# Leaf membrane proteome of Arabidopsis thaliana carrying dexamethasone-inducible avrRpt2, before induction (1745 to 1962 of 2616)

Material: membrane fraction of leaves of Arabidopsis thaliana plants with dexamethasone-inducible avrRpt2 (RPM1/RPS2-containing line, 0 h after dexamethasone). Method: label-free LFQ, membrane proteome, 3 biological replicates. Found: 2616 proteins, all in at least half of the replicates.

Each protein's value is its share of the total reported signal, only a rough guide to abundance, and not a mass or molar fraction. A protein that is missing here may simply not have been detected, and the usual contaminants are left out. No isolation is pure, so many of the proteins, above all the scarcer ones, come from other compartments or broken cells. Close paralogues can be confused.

Gene name,Accession,Protein name,Abundance (ppm),Found in,Known location
At1g74640,AT1G74640,alpha/beta-Hydrolases superfamily protein,30,3/3,
XXT2/XXT1,O22775,Xyloglucan 6-xylosyltransferase 2,30,3/3,Golgi
PIP,P93732,Proline iminopeptidase,30,3/3,cytoplasm
AT3G08600.1,AT3G08600.1,Protein of unknown function (DUF1191),30,3/3,
KCR1,Q8L9C4,Very-long-chain 3-oxoacyl-CoA reductase 1,30,3/3,endoplasmic reticulum
PRS4,Q680A5,Ribose-phosphate pyrophosphokinase 4,30,3/3,
GYRA,Q9CAF6,"DNA gyrase subunit A, chloroplastic/mitochondrial",30,3/3,plastid and chloroplast
SYP61,Q946Y7,Syntaxin-61,30,3/3,Golgi and prevacuolar compartment membrane
PP2AA2,Q38950,Serine/threonine-protein phosphatase 2A 65 kDa regulatory subunit A beta isoform,30,3/3,cytoplasm and cytosol
AT2G34040,AT2G34040,Apoptosis inhibitory protein 5 (API5),30,2/3,
UXS1,Q8VZC0,UDP-glucuronic acid decarboxylase 1,30,3/3,Golgi
RER1B,O48671,Protein RER1B,30,3/3,membrane
At1g76160,AT1G76160,SKU5 similar 5,30,2/3,
ATR2,Q9SUM3,NADPH--cytochrome P450 reductase 2,30,3/3,endoplasmic reticulum
MES14,Q9FVW3,"Putative methylesterase 14, chloroplastic",30,3/3,plastid and chloroplast
RAF1.1,Q9LKR8,"Rubisco accumulation factor 1.1, chloroplastic",30,3/3,plastid and chloroplast
PXG3,O22788,Probable peroxygenase 3,30,3/3,microsome membrane and plastid
At1g31730,Q8L7A9,AP-4 complex subunit epsilon,30,3/3,Golgi and membrane
NQR,Q9LK88,NADPH:quinone oxidoreductase,30,3/3,cell membrane
At5g16400,Q9XFH9,"Thioredoxin F2, chloroplastic",30,3/3,plastid and chloroplast
CATHB2,Q93VC9,Cathepsin B-like protease 2,30,3/3,vacuole
At4g15790,AT4G15790,unknown protein,30,3/3,
AGD7/AGD6,O80925,ADP-ribosylation factor GTPase-activating protein AGD7,30,3/3,Golgi
LACS8,Q9SJD4,Long chain acyl-CoA synthetase 8,30,3/3,
AT4G30310,AT4G30310,FGGY family of carbohydrate kinase,29,3/3,
SSU1,Q9ZW85,3-isopropylmalate dehydratase small subunit 1,29,3/3,plastid and chloroplast
GAL1,Q9SEE5,Galactokinase,29,3/3,
PLC1,Q39032,Phosphoinositide phospholipase C 1,29,3/3,cell membrane
ZIP11,Q94EG9,Zinc transporter 11,29,3/3,cell membrane
PAP4,Q9LU85,"Probable plastid-lipid-associated protein 4, chloroplastic",29,3/3,plastid and chloroplast
GRXS12,Q8LBS4,"Monothiol glutaredoxin-S12, chloroplastic",29,3/3,plastid and chloroplast
SCPL26,Q9ZQQ0,Serine carboxypeptidase-like 26,29,3/3,secreted
LEC,Q9LJR2,Lectin-like protein LEC,29,3/3,secreted and extracellular space
FTSH8,Q8W585,"ATP-dependent zinc metalloprotease FTSH 8, chloroplastic",29,3/3,plastid and chloroplast
RPL26B,Q9FJX2,Large ribosomal subunit protein uL24y,29,3/3,
HIPP25,O49613,Heavy metal-associated isoprenylated plant protein 25,29,3/3,membrane
At5g17010,Q6AWX0,D-xylose-proton symporter-like 2,29,3/3,membrane
YIP4B,Q93VH1,Protein YIP4b,29,2/3,Golgi
SSL4,Q9SD07,Protein STRICTOSIDINE SYNTHASE-LIKE 4,29,3/3,vacuole
SE,Q9ZVD0,Serrate RNA effector molecule,29,3/3,nucleus
BCAT3,Q9M401,"Branched-chain-amino-acid aminotransferase 3, chloroplastic",29,3/3,plastid and chloroplast
ABCC4,Q7DM58,ABC transporter C family member 4,29,3/3,cell membrane and vacuole
At1g65010,F4I8B9,"Putative WEB family protein At1g65010, chloroplastic",29,3/3,plastid and chloroplast
LAP2,Q944P7,"Leucine aminopeptidase 2, chloroplastic",29,3/3,plastid and chloroplast
BGLU44/BGLU43,Q9LV33,Beta-glucosidase 44,29,3/3,secreted
AT4G13350,AT4G13350,NSP (nuclear shuttle protein)-interacting GTPase,28,3/3,
At3g23300,Q8H118,Probable methyltransferase PMT1,28,3/3,Golgi
At1g04350,P93824,1-aminocyclopropane-1-carboxylate oxidase homolog 6,28,3/3,
GSTU18,Q9FUS9,Glutathione S-transferase U18,28,3/3,cytoplasm and cytosol
AT3G09980.1,AT3G09980.1,Family of unknown function (DUF662),28,3/3,
At1g61900,Q8GUI4,Uncharacterized GPI-anchored protein At1g61900,28,3/3,cell membrane
At4g29120,Q9SZE1,"Probable 3-hydroxyisobutyrate dehydrogenase-like 1, mitochondrial",28,3/3,mitochondrion
NPF8.1,Q9M390,Protein NRT1/ PTR FAMILY 8.1,28,2/3,cell membrane
At4g31140,Q9M088,"Glucan endo-1,3-beta-glucosidase 5",28,2/3,cell membrane
HSP70-2/HSP70-18,P22954,Heat shock 70 kDa protein 2,28,2/3,cytoplasm and cytosol
PATL6,Q9SCU1,Patellin-6,28,3/3,membrane and cytoplasm
AT5G20140,AT5G20140,SOUL heme-binding family protein,28,3/3,
SOT16,Q9C9D0,Cytosolic sulfotransferase 16,28,3/3,cytoplasm
HACL,Q9LF46,2-hydroxyacyl-CoA lyase,28,3/3,
RPN9A,Q8RWF0,26S proteasome non-ATPase regulatory subunit 13 homolog A,28,3/3,
At1g20970,AT1G20970,FUNCTIONS IN: molecular_function unknown,28,3/3,
VPS18,F4IDS7,Vacuolar sorting protein 18,28,3/3,endosome membrane and vacuole
CBC2/CBC1,Q9FGB1,Serine/threonine-protein kinase 52,28,3/3,cytoplasm and cytosol
HVT1,F4INY4,DExH-box ATP-dependent RNA helicase DExH6,28,3/3,nucleus
At1g06650,Q8H1S4,1-aminocyclopropane-1-carboxylate oxidase homolog 3,28,2/3,
MOS1,Q9SB63,Protein MODIFIER OF SNC1 1,28,3/3,
AT5G66530,AT5G66530,Galactose mutarotase-like superfamily protein,28,3/3,
TOM20-4,P82805,Mitochondrial import receptor subunit TOM20-4,28,3/3,mitochondrion
PPD4,O49292,"PsbP domain-containing protein 4, chloroplastic",28,3/3,plastid and chloroplast
At3g11800,AT3G11800,unknown protein,27,3/3,
IMPL1,Q94F00,"Phosphatase IMPL1, chloroplastic",27,3/3,plastid and chloroplast
OEP37,O80565,"Outer envelope pore protein 37, chloroplastic",27,3/3,plastid and chloroplast
At5g36230,AT5G36230,ARM repeat superfamily protein,27,3/3,
TSB1/TSB2,P14671,"Tryptophan synthase beta chain 1, chloroplastic",27,2/3,plastid and chloroplast
TIR,Q9SSN3,Toll/interleukin-1 receptor-like protein,27,3/3,cytoplasm
clpP1,P56772,Chloroplastic ATP-dependent Clp protease proteolytic subunit 1,27,3/3,plastid and chloroplast
PH1,Q9ST43,Pleckstrin homology domain-containing protein 1,27,2/3,cytoplasm
AER,Q39172,NADPH-dependent oxidoreductase 2-alkenal reductase,27,3/3,cytoplasm and nucleus
TTL,Q9LVM5,Uric acid degradation bifunctional protein TTL,27,3/3,cell membrane and peroxisome
SRC2,O04023,Protein SRC2 homolog,27,3/3,endoplasmic reticulum and protein storage vacuole membrane
At1g04420,AT1G04420,NAD(P)-linked oxidoreductase superfamily protein,27,3/3,
AGP31,Q9FZA2,Non-classical arabinogalactan protein 31,27,3/3,secreted and cell wall
MKK2/MKK1,Q9S7U9,Mitogen-activated protein kinase kinase 2,27,3/3,
STP4,Q39228,Sugar transport protein 4,27,3/3,cell membrane
ENT1,Q8VXY7,Equilibrative nucleotide transporter 1,27,3/3,vacuole
At2g31390,Q9SID0,Probable fructokinase-1,27,3/3,
PGI1,Q8H103,"Glucose-6-phosphate isomerase 1, chloroplastic",27,3/3,plastid and chloroplast
At4g36440,AT4G36440,unknown protein,27,3/3,
VPS26A,Q9FJD0,Vacuolar protein sorting-associated protein 26A,27,3/3,cytoplasm and endosome membrane
IQD31,Q8L4D8,Protein IQ-DOMAIN 31,27,3/3,nucleus and cytoplasm
AT3G08943,AT3G08943,ARM repeat superfamily protein,27,3/3,
AT5G59613.2,AT5G59613.2,unknown protein,26,2/3,
NHX1,Q68KI4,Sodium/hydrogen exchanger 1,26,3/3,vacuole and endoplasmic reticulum
SPDSYN1,Q9ZUB3,Spermidine synthase 1,26,3/3,
DGK3,Q8VZG1,Diacylglycerol kinase 3,26,3/3,
ILL4,O04373,IAA-amino acid hydrolase ILR1-like 4,26,3/3,endoplasmic reticulum
STR1,O64530,"Thiosulfate/3-mercaptopyruvate sulfurtransferase 1, mitochondrial",26,3/3,mitochondrion
RZ1A,Q9LIN3,Glycine-rich RNA-binding protein RZ1A,26,3/3,nucleus and cytoplasm
RBP47A,F4I3B3,Polyadenylate-binding protein RBP47A,26,3/3,nucleus and cytoplasmic granule
BXL1,Q9FGY1,Beta-D-xylosidase 1,26,3/3,secreted and extracellular space
AGAL3,Q8VXZ7,Alpha-galactosidase 3,26,3/3,secreted and cell wall
CLPP3,Q9SXJ6,"ATP-dependent Clp protease proteolytic subunit 3, chloroplastic",26,3/3,plastid and chloroplast
GRP3S,Q9ZSJ6,Glycine-rich protein 3 short isoform,26,2/3,secreted and extracellular space
AGM1,Q9C7F9,Arabinogalactan O-methyltransferase 1,26,3/3,Golgi
SYP43,Q9SUJ1,Syntaxin-43,26,3/3,Golgi
CYP71B6,O65787,Cytochrome P450 71B6,26,3/3,membrane
GER2/GER1,Q9LMU0,Putative GDP-L-fucose synthase 2,26,3/3,
SEC8,Q93YU5,Exocyst complex component SEC8,26,3/3,cytoplasm and cytosol
AT3G56130,AT3G56130,biotin/lipoyl attachment domain-containing protein,26,3/3,
ASPG1,Q9LS40,Protein ASPARTIC PROTEASE IN GUARD CELL 1,26,2/3,endoplasmic reticulum
TGD2,Q9LTR2,"Protein TRIGALACTOSYLDIACYLGLYCEROL 2, chloroplastic",26,3/3,plastid and chloroplast
AT4G18810,AT4G18810,NAD(P)-binding Rossmann-fold superfamily protein,25,2/3,
PAP13,Q8S9M1,"Probable plastid-lipid-associated protein 13, chloroplastic",25,2/3,plastid and chloroplast
CKA4/CKA1/CKA2,O64816,"Casein kinase II subunit alpha-4, chloroplastic",25,3/3,plastid and chloroplast
PP2AA3,Q38951,Serine/threonine-protein phosphatase 2A 65 kDa regulatory subunit A gamma isoform,25,3/3,cytoplasm and cytosol
At1g15270,AT1G15270,Translation machinery associated TMA7,25,3/3,
KDSB,Q9C920,"3-deoxy-manno-octulosonate cytidylyltransferase, mitochondrial",25,3/3,mitochondrion
CRK9,O65469,Putative cysteine-rich receptor-like protein kinase 9,25,3/3,secreted
AMT2,Q9M6N7,Ammonium transporter 2,25,3/3,cell membrane
TIP1-1,P25818,Aquaporin TIP1-1,25,3/3,vacuole
At1g80180,Q9SSC1,MAPK kinase substrate protein At1g80180,25,3/3,
GLL22,Q1H583,GDSL esterase/lipase 22,25,3/3,secreted
At5g45510,Q8VZC7,Probable disease resistance protein At5g45510,25,3/3,
PCK1,Q9T074,Phosphoenolpyruvate carboxykinase (ATP) 1,25,3/3,cytoplasm
AATP2,P92935,"ADP,ATP carrier protein 2, chloroplastic",25,3/3,plastid and chloroplast
At5g64400,AT5G64400,(thale cress) hypothetical protein,25,3/3,
PDIL2-2,Q9MAU6,Protein disulfide-isomerase like 2-2,25,3/3,endoplasmic reticulum
FKBP16-3,O22870,"Peptidyl-prolyl cis-trans isomerase FKBP16-3, chloroplastic",25,3/3,plastid and chloroplast
WDL4,Q9SJ62,Protein WVD2-like 4,25,3/3,cytoplasm and cytoskeleton
At1g62780,AT1G62780,unknown protein,25,3/3,
TPLATE,F4J8D3,Protein TPLATE,25,3/3,cytoplasm and cytoskeleton
AT4G34070,AT4G34070,TLD-domain containing nucleolar protein,25,3/3,
At5g25040,F4KIL8,Probable folate-biopterin transporter 5,25,3/3,membrane
RABE1C,P28186,Ras-related protein RABE1c,25,2/3,Golgi and cell membrane
ndhO,Q9S829,"NAD(P)H-quinone oxidoreductase subunit O, chloroplastic",25,3/3,plastid and chloroplast
GAMMACAL1,Q9FMV1,"Gamma carbonic anhydrase-like 1, mitochondrial",25,2/3,mitochondrion
CYP98A3,O22203,Cytochrome P450 98A3,25,3/3,membrane
ABCI6,Q9CAF5,"ABC transporter I family member 6, chloroplastic",25,3/3,plastid and chloroplast
VCL1,Q93VQ0,Protein VACUOLELESS1,25,2/3,vacuole and prevacuolar compartment membrane
RPP3A,Q9SVZ6,Large ribosomal subunit protein P3z,25,3/3,
RTNLB5,O82352,Reticulon-like protein B5,25,3/3,endoplasmic reticulum
PDIL5-4,Q9T042,Protein disulfide-isomerase 5-4,25,3/3,membrane
At3g32930,AT3G32930,unknown protein,24,3/3,
AT4G12320.1,AT4G12320.1,"cytochrome P450, family 706, subfamily A, polypeptide 6",24,3/3,
SAC4/SAC3,Q7XZU1,Phosphoinositide phosphatase SAC4,24,3/3,vacuole
PKP2,Q9FLW9,Plastidial pyruvate kinase 2,24,3/3,plastid and chloroplast
At1g72550,Q9SGE9,"Phenylalanine--tRNA ligase beta subunit, cytoplasmic",24,3/3,cytoplasm and cytosol
RPL35AA,Q9LMK0,Large ribosomal subunit protein eL33w,24,2/3,
AT4G12600,AT4G12600,Ribosomal protein L7Ae/L30e/S12e/Gadd45 family protein,24,3/3,
RPL9D,Q9SZX9,Large ribosomal subunit protein uL6x,24,2/3,
AT5G14260,AT5G14260,Rubisco methyltransferase family protein,24,3/3,
AT3G54440,AT3G54440,glycoside hydrolase family 2 protein,24,3/3,
RUB2/RUB1,Q8RUC6,Ubiquitin-NEDD8-like protein RUB2,24,3/3,cytoplasm and nucleus
AT3G15480.1,AT3G15480.1,Protein of unknown function (DUF1218),24,3/3,
At2g28430,AT2G28430,unknown protein,24,3/3,
FTSH3,Q84WU8,"ATP-dependent zinc metalloprotease FTSH 3, mitochondrial",24,3/3,mitochondrion
U2AF35A/U2AF35B,Q9S709,Splicing factor U2af small subunit A,24,3/3,nucleus
CAT9,Q9C5D6,"Cationic amino acid transporter 9, chloroplastic",24,3/3,plastid and chloroplast
UBC36,Q9FZ48,Ubiquitin-conjugating enzyme E2 36,24,3/3,
At3g14220,Q9LJP2,GDSL esterase/lipase At3g14220,24,3/3,secreted
OEP80,Q9C5J8,"Outer envelope protein 80, chloroplastic",24,3/3,plastid and chloroplast
AT3G23700.1,AT3G23700.1,Nucleic acid-binding proteins superfamily,24,3/3,
FLN2,F4I0K2,"Fructokinase-like 2, chloroplastic",24,3/3,plastid and chloroplast
SVR3,F4K410,"Putative elongation factor TypA-like SVR3, chloroplastic",24,2/3,plastid and chloroplast
At4g22505,AT4G22505,Bifunctional inhibitor/lipid-transfer protein/seed storage 2S albumin superfamily protein,24,3/3,
ALA11,Q9SAF5,Probable phospholipid-transporting ATPase 11,24,3/3,membrane
APP1,F4JQH3,Aminopeptidase P1,24,3/3,cytoplasm and cell membrane
DRP3B,Q8LFT2,Dynamin-related protein 3B,24,2/3,mitochondrion and peroxisome
IMPA1,Q96321,Importin subunit alpha-1,24,2/3,nucleus
FKBP13,Q9SCY2,"Peptidyl-prolyl cis-trans isomerase FKBP13, chloroplastic",24,3/3,plastid and chloroplast
UGT74D1,Q9SKC5,UDP-glycosyltransferase 74D1,24,2/3,
At3g59500,AT3G59500,Integral membrane HRF1 family protein,24,3/3,
FLU,Q940U6,"Protein FLUORESCENT IN BLUE LIGHT, chloroplastic",24,3/3,plastid and chloroplast
CAND7,F4JY11,Protein CANDIDATE G-PROTEIN COUPLED RECEPTOR 7,24,3/3,membrane
RH52,Q9M2F9,DEAD-box ATP-dependent RNA helicase 52,23,3/3,
LACS7,Q8LKS5,"Long chain acyl-CoA synthetase 7, peroxisomal",23,3/3,peroxisome
FTSZ2-1/FTSZ2-2,O82533,"Cell division protein FtsZ homolog 2-1, chloroplastic",23,2/3,plastid and chloroplast
At1g60070,Q9ZUI6,AP-1 complex subunit gamma-2,23,3/3,Golgi and cytoplasmic vesicle
ABCB6,Q8LPT1,ABC transporter B family member 6,23,3/3,membrane
CYP19-4,Q8LDP4,Peptidyl-prolyl cis-trans isomerase CYP19-4,23,3/3,cytoplasm and membrane
At2g25430,Q8LF20,Putative clathrin assembly protein At2g25430,23,2/3,membrane and clathrin-coated pit
FER1,Q39101,"Ferritin-1, chloroplastic",23,3/3,plastid and chloroplast
CRK40/CRK39,Q9SYS3,Cysteine-rich receptor-like protein kinase 40,23,3/3,membrane
At1g72480,AT1G72480,Lung seven transmembrane receptor family protein,23,3/3,
RLP23,O48849,Receptor like protein 23,23,3/3,cell membrane
ERDJ2A,Q0WT48,DnaJ protein ERDJ2A,23,3/3,endoplasmic reticulum
RPS28C,P34789,Small ribosomal subunit protein eS28x,23,2/3,cytoplasm
AT1G78880.1,AT1G78880.1,Ubiquitin-specific protease family C19-related protein,23,3/3,
P4H7,Q8L970,Probable prolyl 4-hydroxylase 7,23,3/3,endoplasmic reticulum
AT1G01800,AT1G01800,NAD(P)-binding Rossmann-fold superfamily protein,23,2/3,
RRA3,Q9LN62,Arabinosyltransferase RRA3,23,3/3,Golgi
ALY4,Q6NQ72,THO complex subunit 4D,23,3/3,nucleus and nucleoplasm
ERF1-2,Q9LPV8,Eukaryotic peptide chain release factor subunit 1-2,23,3/3,cytoplasm
VPS32.2,Q9SZE4,Vacuolar protein sorting-associated protein 32 homolog 2,23,2/3,endosome
AOC1,Q9LS03,"Allene oxide cyclase 1, chloroplastic",23,3/3,plastid and chloroplast
CAO,O22265,"Signal recognition particle 43 kDa protein, chloroplastic",23,2/3,plastid and chloroplast
AT5G57000,AT5G57000,unknown protein,23,3/3,
At5g61510,AT5G61510,GroES-like zinc-binding alcohol dehydrogenase family protein,23,3/3,
At1g54500,AT1G54500,Rubredoxin-like superfamily protein,23,3/3,
At4g15630,Q8L8Z1,CASP-like protein 1E1,22,3/3,cell membrane
At5g63680,AT5G63680,Pyruvate kinase family protein,22,3/3,
SWEET11,Q9SMM5,Bidirectional sugar transporter SWEET11,22,3/3,cell membrane
ABCF4,Q9M1H3,ABC transporter F family member 4,22,3/3,
VTI12,Q9SEL5,Vesicle transport v-SNARE 12,22,3/3,Golgi and prevacuolar compartment membrane
At5g11680,AT5G11680,FUNCTIONS IN: molecular_function unknown,22,3/3,
At1g22410,AT1G22410,Class-II DAHP synthetase family protein,22,3/3,
HEXO1,A7WM73,Beta-hexosaminidase 1,22,3/3,vacuole
At5g27670,Q94F49,Probable histone H2A.5,22,3/3,nucleus and chromosome
FCLY,P57681,Farnesylcysteine lyase,22,3/3,lysosome
P4H4,Q8LAN3,Probable prolyl 4-hydroxylase 4,22,2/3,endoplasmic reticulum
At1g06690,Q94A68,"Uncharacterized oxidoreductase At1g06690, chloroplastic",22,3/3,plastid and chloroplast
ABCG7,Q9ZU35,ABC transporter G family member 7,22,2/3,membrane
CLPT2,Q8GW78,"ATP-dependent Clp protease ATP-binding subunit CLPT2, chloroplastic",22,2/3,plastid and chloroplast
BSK3/BSK4,Q8W4L3,Serine/threonine-protein kinase BSK3,22,3/3,cell membrane
AHB2,O24521,Anaerobic nitrite reductase AHB2,22,3/3,cytoplasm and nucleus
SOX,Q9S850,Sulfite oxidase,22,3/3,peroxisome
CERK1,A8R7E6,Chitin elicitor receptor kinase 1,22,3/3,cell membrane
NDB1,Q1JPL4,"External alternative NAD(P)H-ubiquinone oxidoreductase B1, mitochondrial",22,3/3,mitochondrion and peroxisome